RPL7A – Large ribosomal subunit protein eL8, Homo sapiens (entries 1 to 271 of 1358)

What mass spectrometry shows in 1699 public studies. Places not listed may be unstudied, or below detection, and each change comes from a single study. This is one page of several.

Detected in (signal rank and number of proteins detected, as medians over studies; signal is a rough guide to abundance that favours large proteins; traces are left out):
• Flp-In T-REx 293 cells [no. 34 of 8300 (1 study)]
• B-ALL cells [no. 20 of 1800 (1 study)]
• hematopoietic stem cells [no. 30 of 3500 (1 study)]
• BLM cells [no. 47 of 7700 (1 study)]
• HaCaT cells (Homo sapiens with Human alphaherpesvirus 1) [no. 42 of 5800 (1 study)]
• SK-MEL-147 cells [no. 51 of 8000 (1 study)]
• 293T cells (Homo sapiens with Severe acute respiratory syndrome coronavirus 2) [no. 52 of 7600 (1 study)]
• glioma stem cells [no. 52 of 7000 (3 studies, 49 to 76)]
• lung microvascular endothelial cells [no. 42 of 4600 (1 study)]
• imBMEP-A cells [no. 37 of 3500 (1 study)]
• HEL cells [no. 48 of 5500 (1 study)]
• H1792 cells [no. 37 of 2900 (1 study)]
• LS180 cells [no. 72 of 11000 (1 study)]
• OSU-CLL cells [no. 21 of 840 (1 study)]
• SK-N-BE(2) cells [no. 61 of 6600 (2 studies, 19 to 100)]
• SK-MEL-239 cells [no. 54 of 4700 (1 study)]
• KM12C cells [no. 65 of 6800 (1 study)]
• SCC61 cells [no. 47 of 3300 (1 study)]
• KM12SM cells [no. 68 of 6700 (1 study)]
• A375R cells [no. 63 of 5600 (1 study)]
• HMy2.C1R cells [no. 74 of 7700 (1 study)]
• SNU-423 cells [no. 69 of 6600 (1 study)]
• low-grade serous ovarian carcinoma cell lines [no. 63 of 5500 (1 study)]
• SK-MEL-28 cells [no. 74 of 7000 (2 studies, 66 to 82)]
• microglia [no. 76 of 7200 (1 study)]
• hESC-derived organoids [no. 76 of 7200 (1 study)]
• MD55A3 cells [no. 79 of 7700 (1 study)]
• 1321N1 cells [no. 96 of 11000 (1 study)]
• JSQ-3 cells [no. 53 of 3300 (1 study)]
• NBL-S cells [no. 58 of 3900 (1 study)]
• fibroblasts (Homo sapiens with Human betaherpesvirus 5) [no. 78 of 6900 (1 study)]
• Huh7 cells (Homo sapiens with MERS coronavirus) [no. 78 of 6900 (1 study)]
• DAOY cells [no. 74 of 5900 (2 studies, 21 to 130)]
• MFM223 and MDA-MB-231 cells [no. 80 of 6900 (1 study)]
• olfactory neuroepithelial cells [no. 52 of 2900 (1 study)]
• iPSC-derived dopaminergic neurons [no. 90 of 8800 (1 study)]
• MOLT-16 cells [no. 56 of 3400 (1 study)]
• iPSC-derived cardiomyocyte differentiation culture [no. 64 of 4400 (1 study)]
• OV81.2 cells [no. 86 of 7200 (1 study)]
• A1847 cells [no. 68 of 4400 (1 study)]
• neurons [no. 78 of 5800 (1 study)]
• SW480 cells [no. 83 of 6500 (9 studies, middle half 78 to 89)]
• HT-29 cells [no. 88 of 7100 (6 studies, 33 to 760)]
• Huh7 cells (Homo sapiens with Severe acute respiratory syndrome coronavirus 2) [no. 80 of 5900 (2 studies, 60 to 99)]
• NLF cells [no. 63 of 3600 (1 study)]
• SK-N-BE(2)-C cells [no. 73 of 4700 (1 study)]
• HT-1080 cells [no. 76 of 5000 (5 studies, 52 to 110)]
• ES-2 cells [no. 75 of 4800 (1 study)]
• lymphoma cell lines [no. 100 of 9100 (1 study)]
• double-positive cells [no. 83 of 5800 (1 study)]
• JeKo-1 cells [no. 83 of 5500 (1 study)]
• U1 cells (Homo sapiens with Human immunodeficiency virus 1) [no. 90 of 6400 (1 study)]
• SW620 cells [no. 80 of 5000 (6 studies, 70 to 170)]
• HK-2 cells [no. 78 of 4600 (2 studies, 66 to 89)]
• SEM cells [no. 100 of 8100 (1 study)]
• THP-1 macrophages (Homo sapiens with Vaccinia virus) [no. 97 of 7200 (1 study)]
• 293T cells [no. 84 of 5400 (2 studies, 53 to 120)]
• liver sinusoidal endothelial cells [no. 95 of 6800 (1 study)]
• Merkel cell carcinoma xenograft tumor (Homo sapiens with Mus musculus) [no. 120 of 11000 (1 study)]
• Ramos cells [no. 78 of 4500 (5 studies, 23 to 190)]
• RD cells [no. 100 of 7700 (2 studies, 82 to 120)]
• NCI-H660 cells [no. 110 of 9500 (1 study)]
• QBI-293 cells [no. 98 of 7000 (1 study)]
• SKOV3-IP1 cells [no. 94 of 6300 (1 study)]
• SK-MEL-2 cells [no. 96 of 6600 (1 study)]
• prostate cancer cells [no. 80 of 4500 (4 studies, 18 to 440)]
• Huh7 cells [no. 98 of 6500 (14 studies, middle half 70 to 150)]
• NCI-H23 cells [no. 90 of 5400 (2 studies, 78 to 100)]
• patient-derived tumoroids [no. 99 of 6600 (1 study)]
• brainstem organoids [no. 67 of 3000 (1 study)]
• VL-17A cells [no. 96 of 6100 (1 study)]
• OCI-AML2 cells [no. 89 of 5200 (2 studies, 40 to 140)]
• LNCaP AI cells [no. 100 of 6700 (1 study)]
• LPS141 cells [no. 100 of 6600 (1 study)]
• MV4-11 cells [no. 99 of 6300 (6 studies, 23 to 170)]
• LS174T cells [no. 86 of 4700 (2 studies, 62 to 110)]
• RCC4 cells [no. 99 of 6300 (1 study)]
• EGI-1 cells [no. 95 of 5800 (1 study)]
• HMEC-1 cells [no. 73 of 3300 (1 study)]
• THP-1 cells (Homo sapiens with Semliki Forest virus) [no. 90 of 4900 (1 study)]
• AC16 cells (Homo sapiens with Severe acute respiratory syndrome coronavirus 2) [no. 85 of 4400 (1 study)]
• mesangial cells [no. 110 of 6800 (1 study)]
• OVCAR-3 cells [no. 110 of 7300 (3 studies, 84 to 320)]
• NIH:OVCAR-3 cells [no. 91 of 4900 (1 study)]
• WM239A cells [no. 110 of 7200 (1 study)]
• SD-1 cells [no. 99 of 5700 (1 study)]
• limbal epithelial stem cells [no. 84 of 4100 (1 study)]
• OV231 cells [no. 110 of 7200 (1 study)]
• IGROV1 cells [no. 96 of 5200 (1 study)]
• Huh7 cells (Homo sapiens with Dengue virus) [no. 57 of 1800 (1 study)]
• HBEC3-KT cells [no. 91 of 4600 (1 study)]
• ChiPS4 cells [no. 84 of 3900 (1 study)]
• OECM-1 cells [no. 110 of 6700 (1 study)]
• induced hepatocytes [no. 100 of 5900 (1 study)]
• BT40 cells [no. 93 of 4600 (1 study)]
• Flp-In 293 cells [no. 120 of 7700 (1 study)]
• T-REx-293 cells [no. 120 of 7100 (2 studies, 100 to 130)]
• SNU-C5 cells (Homo sapiens with Escherichia coli) [no. 130 of 9100 (1 study)]
• A431 cells [no. 110 of 6200 (4 studies, 55 to 190)]
• OMM2.5 cells [no. 81 of 3400 (1 study)]
• SNU-C5 cells [no. 120 of 8000 (1 study)]
• iPSC-derived cardiac cells [no. 120 of 6800 (1 study)]
• SK-N-BE(2) cells (Homo sapiens with Human alphaherpesvirus 3) [no. 110 of 5600 (1 study)]
• CHME3 cells [no. 88 of 3800 (1 study)]
• SK-N-SH cells (Homo sapiens with Severe acute respiratory syndrome coronavirus 2) [no. 98 of 4600 (1 study)]
• D283 Med cells [no. 140 of 9600 (1 study)]
• SUM159PT cells [no. 110 of 5600 (6 studies, 33 to 270)]
• cultured cancer cells [no. 130 of 8300 (1 study)]
• OMM2.3 cells [no. 83 of 3300 (1 study)]
• OCI-AML5 cells [no. 110 of 5900 (1 study)]
• oral squamous cell carcinoma [no. 98 of 4600 (1 study)]
• LS1034 cells [no. 130 of 7900 (1 study)]
• liver metastasis [no. 120 of 7000 (1 study)]
• cholangiocytes [no. 130 of 7500 (1 study)]
• induced pluripotent stem cells [no. 120 of 7000 (20 studies, middle half 56 to 190)]
• IMR-90 cells [no. 130 of 7500 (1 study)]
• SQ20B cells [no. 83 of 3200 (1 study)]
• CCRF-CEM cells [no. 89 of 3600 (1 study)]
• HEK293 cells [no. 110 of 5500 (52 studies, middle half 76 to 160)]
• bronchial epithelial cells [no. 90 of 3700 (3 studies, 50 to 300)]
• HAP1 cells [no. 120 of 7000 (12 studies, middle half 95 to 200)]
• ACHN cells [no. 87 of 3400 (1 study)]
• NCI-H2030 cells [no. 110 of 5600 (2 studies, 92 to 130)]
• blastocyst [no. 110 of 5800 (1 study)]
• H9 embryonic stem cells [no. 100 of 4600 (1 study)]
• HEK293A cells [no. 100 of 4400 (1 study)]
• LP-1 cells [no. 140 of 8100 (1 study)]
• JHOC-5 cells [no. 130 of 6900 (2 studies, 100 to 150)]
• rectal cancer [no. 97 of 4000 (1 study)]
• BJ-5ta cells [no. 120 of 6400 (1 study)]
• CHLA-266 cells [no. 81 of 2700 (1 study)]
• embryonic stem cells [no. 130 of 7100 (6 studies, 40 to 480)]
• Hep3B2.1-7 cells [no. 130 of 6600 (1 study)]
• endothelial colony forming cells [no. 140 of 8300 (1 study)]
• HFE145 cells [no. 77 of 2400 (1 study)]
• tumor pericytes [no. 120 of 5600 (1 study)]
• SW48 cells [no. 92 of 3400 (1 study)]
• HepG2 cells [no. 120 of 5700 (22 studies, middle half 82 to 370)]
• MOLM-13 cells [no. 110 of 4800 (4 studies, 60 to 320)]
• T-ALL cells [no. 110 of 4800 (2 studies, 61 to 160)]
• triple-negative breast cancer cells [no. 77 of 2300 (1 study)]
• NCI-H1650 cells [no. 94 of 3300 (1 study)]
• AML blasts [no. 120 of 5800 (2 studies, 37 to 210)]
• valve interstitial cells [no. 140 of 7600 (1 study)]
• HUVEC-CS cells [no. 130 of 5900 (1 study)]
• HCT116 cells [no. 120 of 5100 (34 studies, middle half 88 to 170)]
• TIG-3 cells [no. 130 of 6700 (1 study)]
• pancreas [no. 98 of 3600 (6 studies, 53 to 260)]
• activated CD4+ T cells [no. 97 of 3400 (1 study)]
• induced regulatory T cells [no. 98 of 3500 (1 study)]
• lentoid bodies [no. 160 of 8700 (1 study)]
• fibroblasts (Homo sapiens with human cytomegalovirus) [no. 140 of 6600 (1 study)]
• lung adenocarcinoma cells [no. 120 of 5600 (3 studies, 120 to 250)]
• cultured breast cell line [no. 140 of 6900 (1 study)]
• Huh7 cells (Homo sapiens with Zika virus) [no. 71 of 1800 (1 study)]
• choroid plexus organoids [no. 130 of 6300 (1 study)]
• OPM-2 cells [no. 150 of 8100 (1 study)]
• P12-ICHIKAWA cells [no. 97 of 3300 (1 study)]
• RKO cells [no. 120 of 5200 (9 studies, middle half 60 to 180)]
• HK-2 cells (Homo sapiens with Severe acute respiratory syndrome coronavirus 2) [no. 110 of 4300 (1 study)]
• KG-1 cells [no. 130 of 6000 (1 study)]
• SaOS-2 cells [no. 140 of 7000 (1 study)]
• trophectoderm-like cells [no. 160 of 8600 (1 study)]
• fibroblasts [no. 130 of 5700 (6 studies, 120 to 550)]
• CD4+CCR6+ T cells [no. 120 of 5000 (1 study)]
• OE19 cells [no. 98 of 3200 (1 study)]
• skin organoid epidermis [no. 140 of 7100 (1 study)]
• PSN1 cells [no. 160 of 8900 (1 study)]
• PLB-985 cells [no. 130 of 5900 (1 study)]
• HUVEC [no. 140 of 6000 (7 studies, 49 to 360)]
• CD8+ CAR-T cells [no. 140 of 6400 (1 study)]
• bone marrow mesenchymal stem cells [no. 110 of 4000 (3 studies, 50 to 140)]
• diffuse intrinsic pontine glioma cells [no. 89 of 2600 (1 study)]
• HFF-1 cells [no. 120 of 4700 (4 studies, 96 to 220)]
• cancer cell lines [no. 150 of 6900 (2 studies, 87 to 200)]
• CD34+ hematopoietic stem/progenitor cells [no. 150 of 7000 (1 study)]
• 2102Ep cells [no. 99 of 3200 (1 study)]
• SK-N-SH cells (Homo sapiens with Japanese encephalitis virus) [no. 99 of 3200 (1 study)]
• H4 neuroglioma cells [no. 100 of 3500 (1 study)]
• A2780 cells [no. 140 of 6100 (4 studies, 77 to 260)]
• pancreatic cancer cells [no. 140 of 6300 (3 studies, 38 to 150)]
• A673 cells [no. 140 of 5900 (2 studies, 110 to 160)]
• SIG-M5 cells [no. 140 of 5800 (1 study)]
• LUHMES cells [no. 120 of 4700 (2 studies, 96 to 150)]
• HCC1937 cells [no. 110 of 4100 (1 study)]
• KG-1a cells [no. 140 of 6000 (1 study)]
• brain endothelial cells [no. 170 of 8500 (1 study)]
• MCF10A cells [no. 110 of 3400 (11 studies, middle half 97 to 150)]
• OVSAHO cells [no. 130 of 5000 (1 study)]
• T24 cells [no. 120 of 4400 (4 studies, 79 to 220)]
• hepatic stellate cells [no. 150 of 6400 (1 study)]
• HFF-1 cells (Homo sapiens with Human betaherpesvirus 5) [no. 130 of 5100 (1 study)]
• DLD-1 cells [no. 110 of 3800 (9 studies, middle half 81 to 130)]
• Calu-3 cells (Homo sapiens with Severe acute respiratory syndrome coronavirus 2) [no. 160 of 7400 (4 studies, 88 to 450)]
• HL-60 cells [no. 130 of 4600 (6 studies, 47 to 400)]
• iPSC-derived astrocytes (Homo sapiens with JC polyomavirus) [no. 160 of 7600 (1 study)]
• H226 cells [no. 100 of 3100 (1 study)]
• MIA PaCa-2 cells [no. 130 of 5100 (13 studies, middle half 110 to 220)]
• Panc 10.05 cells [no. 140 of 5500 (1 study)]
• N/TERT keratinocytes [no. 130 of 4700 (1 study)]
• SKM-1 cells [no. 150 of 6000 (1 study)]
• HEL92.1.7 cells [no. 140 of 5800 (1 study)]
• NUGC-4 cells [no. 91 of 2300 (1 study)]
• OE33 cells [no. 130 of 4600 (2 studies, 110 to 140)]
• CaOV3 cells [no. 140 of 5000 (1 study)]
• MKN45 cells [no. 94 of 2400 (1 study)]
• SUP-T1 cells [no. 99 of 2700 (2 studies, 59 to 140)]
• Calu-3 cells [no. 160 of 7400 (2 studies, 150 to 180)]
• ML-2 cells [no. 150 of 5800 (1 study)]
• kidney endothelial cells [no. 180 of 8500 (1 study)]
• Kasumi-1 cells [no. 130 of 4500 (3 studies, 49 to 360)]
• MM6 cells [no. 150 of 5900 (1 study)]
• enteroids [no. 150 of 6300 (1 study)]
• C1R cells [no. 92 of 2200 (1 study)]
• ECRF24 cells [no. 110 of 3300 (1 study)]
• A375 cells [no. 150 of 5600 (16 studies, middle half 80 to 180)]
• NCI-H1975 cells [no. 140 of 5500 (2 studies, 67 to 220)]
• dermal microvascular endothelial cells [no. 160 of 6700 (2 studies, 130 to 190)]
• H4 cells [no. 140 of 5100 (1 study)]
• Jurkat cells [no. 140 of 5000 (20 studies, middle half 96 to 290)]
• WM-266-4 cells [no. 98 of 2500 (1 study)]
• AGS cells [no. 140 of 5300 (3 studies, 120 to 160)]
• A431/CCKBR cells [no. 120 of 3500 (1 study)]
• HEK293T cells [no. 140 of 4700 (50 studies, middle half 81 to 200)]
• SK-N-SH cells (Homo sapiens with West Nile virus) [no. 110 of 3200 (1 study)]
• EOL-1 cells [no. 150 of 5900 (1 study)]
• K562 cells [no. 160 of 5900 (24 studies, middle half 99 to 350)]
• HPDE cells [no. 100 of 2500 (1 study)]
• naive T cells [no. 150 of 5400 (1 study)]
• hCMEC/D3 cells [no. 150 of 5500 (2 studies, 98 to 200)]
• SK-N-SH cells [no. 120 of 3300 (1 study)]
• Burkitt lymphoma tumor [no. 140 of 4900 (1 study)]
• UT-7 cells [no. 160 of 5900 (1 study)]
• differentiated neural progenitor cells [no. 160 of 5900 (1 study)]
• ovarian tumor [no. 180 of 7300 (3 studies, 110 to 250)]
• Expi293F cells [no. 120 of 3400 (1 study)]
• tumor [no. 160 of 6200 (1 study)]
• MDA-MB-415 cells [no. 130 of 4000 (1 study)]
• MelJuSo cells [no. 150 of 5000 (2 studies, 130 to 170)]
• nasal epithelium ALI culture (Homo sapiens with Severe acute respiratory syndrome coronavirus 2) [no. 140 of 4300 (1 study)]
• HEK293 Flp-In cells [no. 190 of 8400 (1 study)]
• PNT1A cells [no. 150 of 5300 (1 study)]
• colon cancer cells [no. 170 of 6100 (1 study)]
• HFFF-TERT fibroblasts (Homo sapiens with Vaccinia virus) [no. 180 of 6900 (2 studies, 110 to 240)]
• placenta barrier model [no. 180 of 7000 (1 study)]
• lung endothelial cells [no. 200 of 8500 (1 study)]
• gastric cancer cell lines [no. 180 of 7500 (1 study)]
• T cells [no. 130 of 3700 (7 studies, 55 to 1200)]
• LN-18 cells [no. 100 of 2300 (1 study)]
• KM12 cells [no. 160 of 5500 (2 studies, 100 to 210)]
• blood outgrowth endothelial cells [no. 200 of 8300 (1 study)]
• Panc-1 cells [no. 160 of 5300 (9 studies, middle half 120 to 350)]
• mobilized peripheral blood CD34+ cells [no. 200 of 8300 (1 study)]
• umbilical vein endothelial cells [no. 140 of 4100 (6 studies, 76 to 580)]
• A549 cells (Homo sapiens with Influenza A virus) [no. 180 of 7100 (4 studies, 89 to 500)]
• SiHa cells (Homo sapiens with Human papillomavirus type 16) [no. 140 of 3900 (1 study)]
• HFFF2 cells (Homo sapiens with Human betaherpesvirus 5) [no. 180 of 6800 (1 study)]
• pericytes [no. 180 of 6500 (1 study)]
• SH-SY5Y cells [no. 180 of 7100 (16 studies, middle half 130 to 250)]
• H1299 cells [no. 190 of 7300 (3 studies, 140 to 410)]
• Huh7 xenograft tumor (Homo sapiens with Mus musculus) [no. 140 of 4400 (1 study)]
• KCNR cells [no. 210 of 8700 (1 study)]
• jejunal enteroids [no. 180 of 6700 (1 study)]
• Mono-Mac-6 cells [no. 170 of 6000 (1 study)]
• NT2-D1 cells [no. 150 of 4800 (1 study)]
• PEO1 cells [no. 180 of 6300 (1 study)]
• leukemic stem/progenitor cells [no. 200 of 7800 (1 study)]
• DU145 cells [no. 180 of 6200 (2 studies, 140 to 220)]
• nasal epithelium ALI culture [no. 150 of 4300 (1 study)]
• U2OS cells [no. 160 of 4800 (20 studies, middle half 120 to 210)]
• LNCaP cells [no. 160 of 5000 (8 studies, middle half 110 to 200)]